## CFAP141 (Cilia- and flagella-associated protein 141) in Homo sapiens

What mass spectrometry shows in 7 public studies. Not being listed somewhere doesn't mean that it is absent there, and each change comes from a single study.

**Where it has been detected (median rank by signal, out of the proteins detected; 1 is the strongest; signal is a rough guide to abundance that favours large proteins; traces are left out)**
sperm: #1400 of 4500 (4 studies, 1100 to 4500)
epithelium overlying fibroblastic foci: #1200 of 2500 (1 study)

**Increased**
human U251 glioblastoma cells under continuous temozolomide treatment; temozolomide for 6 days vs untreated: 1.6-fold (n=5)
human U251 glioblastoma cells under continuous temozolomide treatment; temozolomide for 10 days vs untreated: 1.6-fold (n=5)
human U251 glioblastoma cells under continuous temozolomide treatment; temozolomide for 21 days vs untreated: 1.5-fold (n=5)

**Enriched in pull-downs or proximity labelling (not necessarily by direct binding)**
BioID proximity-labelled proteins from human T-REx HEK293 cells; NS2A BioID vs negative control: 8.6-fold (n=3)